**L-fucose kinase (Fcsk) in Mus musculus**

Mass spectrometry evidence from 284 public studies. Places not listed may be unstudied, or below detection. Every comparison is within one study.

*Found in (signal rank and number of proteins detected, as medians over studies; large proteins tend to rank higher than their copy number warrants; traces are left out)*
• distal colon — no. 860 of 6000 (1 study)
• proximal colon — no. 860 of 5900 (1 study)
• ileum — no. 1300 of 6100 (1 study)
• nucleus pulposus — no. 1100 of 4300 (1 study)
• cancer-associated fibroblasts — no. 1400 of 5500 (1 study)
• spermatocytes — no. 1900 of 7000 (1 study)
• Paneth cells (Mus musculus with Salmonella enterica) — no. 1600 of 4600 (1 study)
• lung fibroblasts — no. 2000 of 7100 (1 study)
• colon epithelial cells — no. 2100 of 6800 (3 studies, 1100 to 2400)
• Paneth cells — no. 1700 of 4600 (1 study)
• cortical astrocytes — no. 2100 of 6500 (1 study)
• dentate gyrus granule cell layer — no. 1600 of 3700 (1 study)
• LM3 cells — no. 2000 of 5800 (1 study)
• MII oocytes — no. 2000 of 5200 (2 studies, 1600 to 2400)
• retina — no. 2200 of 6700 (4 studies, 1100 to 3500)
• late 2-cell embryo — no. 2000 of 5200 (2 studies, 1600 to 2500)
• mesangial cells — no. 1600 of 3500 (1 study)
• forebrain — no. 2400 of 7600 (1 study)
• thoracic aorta — no. 2500 of 7900 (1 study)
• liver endothelial cells — no. 1800 of 4100 (1 study)
• B16-F10 cells — no. 2500 of 7400 (1 study)
• glomeruli — no. 2900 of 9700 (1 study)
• glomerular endothelial cells — no. 1900 of 4000 (1 study)
• late 1-cell embryo — no. 2100 of 5200 (2 studies, 1700 to 2500)
• neural retina — no. 2400 of 6200 (2 studies)
• T-cell blasts — no. 2000 of 4100 (1 study)
• liver sinusoidal endothelial cells — no. 2500 of 6500 (1 study)
• bEnd.3 cells — no. 2300 of 5300 (2 studies, 2100 to 2500)
• cecum — no. 2100 of 4200 (1 study)
• lens fiber cells — no. 1500 of 2400 (1 study)
• dentate gyrus — no. 2200 of 4700 (1 study)
• brain endothelial cells — no. 2400 of 5500 (3 studies, 1200 to 3400)
• Hepa 1-6 cells — no. 2900 of 7800 (1 study)
• prefrontal cortex — no. 2500 of 5600 (4 studies, 2300 to 3000)
• cerebral cortex — no. 2700 of 6600 (5 studies, 1900 to 3600)
• pancreatic islets — no. 2800 of 7200 (4 studies, 2200 to 3300)
• reprogrammed hepatocytes — no. 2100 of 3800 (1 study)
• retinal progenitor cells — no. 2300 of 4700 (1 study)
• ML-1 cells — no. 2900 of 7000 (1 study)
• intestinal epithelial cells — no. 2900 of 7300 (1 study)
• jejunum — no. 3000 of 7600 (2 studies, 2500 to 3500)
• kidney glomerulus — no. 3200 of 8800 (1 study)
• pancreas — no. 3000 of 7400 (2 studies, 2700 to 3300)
• round spermatids — no. 2700 of 6100 (2 studies, 2400 to 3000)
• small intestine — no. 2700 of 6000 (2 studies, 2000 to 3400)
• thalamus — no. 3300 of 8800 (1 study)
• submandibular gland — no. 2200 of 3900 (1 study)
• heart — no. 2900 of 6500 (3 studies, 2000 to 4400)
• anterior presomitic mesoderm — no. 3100 of 7500 (1 study)
• colon — no. 2500 of 4800 (7 studies, 1100 to 3500)
• colon (Mus musculus with Citrobacter rodentium) — no. 2500 of 4700 (1 study)
• liver — no. 2800 of 5700 (47 studies, middle half 2300 to 3400)
• brown adipose tissue — no. 2700 of 5300 (3 studies, 1300 to 4700)
• podocytes — no. 2700 of 5500 (2 studies, 2300 to 3200)
• nucleus accumbens — no. 2700 of 5400 (1 study)
• testis — no. 3300 of 7800 (4 studies, 180 to 4300)
• N9 microglia — no. 3000 of 6300 (1 study)
• oocytes — no. 2300 of 3600 (4 studies, 1300 to 2400)
• lung — no. 3100 of 6800 (10 studies, middle half 2800 to 3900)
• somites — no. 3300 of 7500 (1 study)
• hippocampus — no. 2800 of 5500 (19 studies, middle half 2300 to 3600)
• sublingual gland — no. 2400 of 3900 (1 study)
• posterior presomitic mesoderm — no. 3300 of 7400 (1 study)
• spermatogonia — no. 3000 of 5900 (2 studies, 2900 to 3000)
• kidney — no. 3000 of 5900 (16 studies, middle half 2700 to 3200)
• glomerulus — no. 3000 of 6100 (3 studies, 990 to 3400)
• embryo head — no. 3400 of 7400 (1 study)
• bone marrow neutrophils — no. 2600 of 4200 (1 study)
• MIN6 cells — no. 3600 of 8300 (1 study)
• subcutaneous adipose tissue — no. 3700 of 8700 (1 study)
• E0771 cells — no. 3100 of 6000 (1 study)
• quadriceps muscle — no. 2600 of 4000 (1 study)
• embryonic stem cells — no. 3300 of 6200 (10 studies, middle half 2300 to 3900)
• brain — no. 3200 of 6000 (27 studies, middle half 2600 to 3800)
• large intestine — no. 3600 of 7300 (1 study)
• cardiac outflow tract — no. 3400 of 6200 (1 study)
• cerebellum — no. 3500 of 6600 (5 studies, 2500 to 4000)
• iKras PDAC cells — no. 3100 of 5100 (1 study)
• NSC-34 cells — no. 3400 of 6300 (1 study)
• pancreatic cancer cells — no. 3600 of 7100 (1 study)
• stomach — no. 3800 of 7700 (3 studies, 3400 to 4700)
• hepatoma cells — no. 4000 of 8600 (1 study)
• microglia — no. 3500 of 6700 (6 studies, 2800 to 4900)
• embryonic fibroblasts — no. 3600 of 6800 (10 studies, middle half 2500 to 4400)
• neocortex — no. 3100 of 5100 (1 study)
• gastruloids — no. 3100 of 5000 (1 study)
• striatum — no. 3500 of 6500 (5 studies, 2500 to 4400)
• cortical neurons — no. 4100 of 8600 (1 study)
• visceral adipose tissue — no. 4100 of 8700 (1 study)
• marginal zone B cells — no. 3100 of 4900 (1 study)
• splenic marginal zone B cells — no. 3100 of 4900 (1 study)
• mini-oocytes — no. 3500 of 6000 (1 study)
• paw skin — no. 3700 of 6900 (2 studies, 3600 to 3800)
• intestine — no. 3900 of 7600 (3 studies, 2200 to 5200)
• neural stem cells — no. 3500 of 6000 (2 studies, 1700 to 5300)
• mIMCD-3 cells — no. 3200 of 5100 (2 studies, 3000 to 3400)
• dorsal root ganglion — no. 4000 of 7900 (3 studies, 3300 to 5200)
• Ba/F3 cells — no. 3200 of 4900 (1 study)
• preosteoclasts — no. 3400 of 5600 (1 study)
• B16 cells — no. 3400 of 5600 (1 study)
• cultured microglia — no. 3900 of 7000 (1 study)
• intestinal organoids — no. 3100 of 4600 (1 study)
• spinal cord macrophages — no. 4300 of 8400 (1 study)
• midbrain — no. 3300 of 5100 (1 study)
• forebrain excitatory neurons — no. 3200 of 4700 (1 study)
• B cells — no. 3800 of 6800 (2 studies, 3800 to 3900)
• C2C12 cells — no. 4000 of 7200 (1 study)
• CGR8 cells — no. 3700 of 6000 (1 study)
• kidney tubules — no. 3700 of 6100 (2 studies, 3300 to 4100)
• sciatic nerve — no. 4100 of 7100 (2 studies, 4000 to 4200)
• primary myoblasts — no. 3800 of 6000 (1 study)
• small cell lung cancer cells — no. 3800 of 5700 (1 study)
• colon epithelium (Mus musculus with Citrobacter rodentium) — no. 4000 of 6300 (1 study)
• AML cells — no. 3800 of 5600 (1 study)
• subcutaneous white adipose tissue — no. 4200 of 6900 (2 studies, 3300 to 5000)
• LLC cells — no. 3700 of 5500 (1 study)
• activated B cells — no. 4500 of 7800 (2 studies, 4400 to 4600)
• blood myeloid cells — no. 4000 of 6000 (1 study)
• CD4+ T cells — no. 4400 of 7200 (2 studies, 4200 to 4700)
• hippocampal neurons — no. 4500 of 7300 (2 studies, 4400 to 4500)
• pluripotent stem cells — no. 4400 of 7000 (1 study)
• diaphragm — no. 4100 of 6100 (1 study)
• gonadal adipose tissue — no. 4200 of 6400 (1 study)
• hypothalamus — no. 4300 of 6700 (4 studies, 3900 to 4500)
• IMG microglial cells — no. 4800 of 7700 (2 studies, 4400 to 5300)
• Th2 cells — no. 4700 of 7200 (2 studies, 4300 to 5000)
• thymus — no. 4900 of 8000 (1 study)
• bone marrow-derived macrophages — no. 5000 of 8000 (2 studies, 4600 to 5400)
• spleen — no. 5200 of 8600 (3 studies, 3800 to 5500)
• muscle stem cells — no. 4700 of 6900 (1 study)
• BV-2 cells — no. 5300 of 8100 (1 study)
• ovary — no. 5200 of 7900 (1 study)
• CD8+ T cells — no. 5300 of 7700 (1 study)
• blood progenitor cells — no. 5600 of 8300 (1 study)

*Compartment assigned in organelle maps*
• nucleus — liver

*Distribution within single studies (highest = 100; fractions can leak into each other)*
• MII oocytes 100, 4-cell embryo 99, late 2-cell embryo 98, 8-cell embryo 98, down to blastocyst 46
• microglia 100, cultured microglia 81, BV-2 cells 30
• fractions of neural stem cells: cytosol 100, whole 46, nucleus 15
• fractions of 4T1 cells: small extracellular vesicles 100, large extracellular vesicles 70, 2800 g pellet 69, blebbisomes 19, down to motile vesicles 17

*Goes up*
• MYCi361 vs untreated, both activated, in primary B cells from mouse lymph nodes: 1.7x (n=3)
• 4 weeks vs 1 week of age, in brain of C57BL/6J mice: 2x (n=9)
• DSS colitis day 80 vs healthy, in decellularized extracellular matrix of colon from mice: 4.7x (n=5)
• Klhl13 and Dusp9 heterozygous deletion vs XX wild type, in female 1.8 XX mouse embryonic stem cells: 1.6x (n=6)
• differentiated enterocyte-like state (Wnt inhibition with IWP-2) vs crypt-like state (Wnt stimulation with CHIR99021), in mini-gut organoids grown from mouse Lgr5+ intestinal stem cells in Matrigel: 2.4x (n=3)
• differentiated (Wnt inhibition, IWP-2) vs crypt-like (Wnt stimulation, CHIR99021), in mini-gut organoids grown in Matrigel from mouse Lgr5+ intestinal stem cells: 2.4x (n=3)
• hepatocyte-specific Atg7 knockout vs control, in cytoplasmic fraction of livers from 3-month-old C57BL/6 mice: 2.2x
• hepatocyte Atg7 knockout with p62 S351A vs control, in cytoplasmic fraction of livers from 3-month-old C57BL/6 mice: 2.1x

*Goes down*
• LPS + IL-4 stimulation vs naive, in primary B cells from mouse lymph nodes, activated in culture: 1.7x (n=3)
• activated vs naive, in primary B cells from mouse lymph nodes: 5.1x (n=3)
• LPS and IL-4 (24 h) vs naive, in CD19+ B cells sorted from lymph nodes of adult C57BL/6 mice: 3.3x (n=3)
• anti-CD40 (40 h) vs naive, in B cells purified from lymph nodes of adult C57BL/6 mice: 3.5x (n=3)
• anti-CD40 + IL-4 (40 h) vs naive, in B cells purified from lymph nodes of adult C57BL/6 mice: 4.5x (n=3)
• anti-IgM (40 h) vs naive, in B cells purified from lymph nodes of adult C57BL/6 mice: 5.3x (n=3)
• anti-IgM + anti-CD40 (40 h) vs naive, in B cells purified from lymph nodes of adult C57BL/6 mice: 6.4x (n=3); this study has 2 more such comparisons
• wild-type C. rodentium-attached cells (6 dpi) vs uninfected, in EpCAM+ colonic epithelial cells sorted from distal colon of C57BL/6 mice: 2.3x (n=3)
• CRM12 C. rodentium-attached cells (6 dpi) vs uninfected, in EpCAM+ colonic epithelial cells sorted from distal colon of C57BL/6 mice: 2x (n=3)
• C. rodentium-attached vs non-attached cells, wild-type infection at 6 dpi, in EpCAM+ colonic epithelial cells sorted from distal colon of C57BL/6 mice: 1.5x (n=3)
• C. rodentium-attached vs non-attached cells, CRM12 infection at 6 dpi, in EpCAM+ colonic epithelial cells sorted from distal colon of C57BL/6 mice: 1.4x (n=3)
• CYLD-deficient vs wild-type, day 3 of reprogramming, in mouse embryonic fibroblasts and early iPSC colonies during reprogramming with Yamanaka factors: 1.8x (n=3)
• CYLD-deficient vs wild-type, day 4 of reprogramming, in mouse embryonic fibroblasts and early iPSC colonies during reprogramming with Yamanaka factors: 1.6x (n=3)
• 48 h of epiblast-like cell induction vs untreated, in mouse embryonic stem cells (E14TG2a) differentiated towards epiblast-like cells: 2.5x (n=4)
• dTAG-V1 (24 h) vs DMSO, in ZFP143-FKBP knock-in E14 mouse embryonic stem cells: 1.8x (n=4)
• 48 h vs 0 h, in mouse embryonic stem cell-derived gastruloids: 1.6x (n=3)
• 72 h vs 0 h, in mouse embryonic stem cell-derived gastruloids: 2.2x (n=3)
• 120 h vs 0 h, in mouse embryonic stem cell-derived gastruloids: 1.5x (n=3)
• wild-type Citrobacter rodentium infection vs uninfected, in intestinal epithelial cells isolated from the colon of mice: 1.4x (n=2)
• day 21 vs day 7 of osteogenic differentiation, in matrix vesicles isolated from extracellular matrix of MC3T3-E1 mouse osteoblast cultures: 1.4x (n=3)

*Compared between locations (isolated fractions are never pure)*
• MoVes vs small EVs, in extracellular vesicles from mouse 4T1 breast cancer cells: 5.2x lower (n=3)
• MoVes vs large EVs, in extracellular vesicles from mouse 4T1 breast cancer cells: 4.7x lower (n=3)
• kidney vs brain, in Mus musculus: 1.4x higher (n=2)
• nucleus vs cytosol, in mouse neural stem cells: 6.9x lower (n=4)
• exosomes vs parental cell lysate, in Mus musculus T-cell blasts: 2.9x higher (n=3)
• TIS vs parental cell lysate, in Mus musculus T-cell blasts: 6x higher (n=3)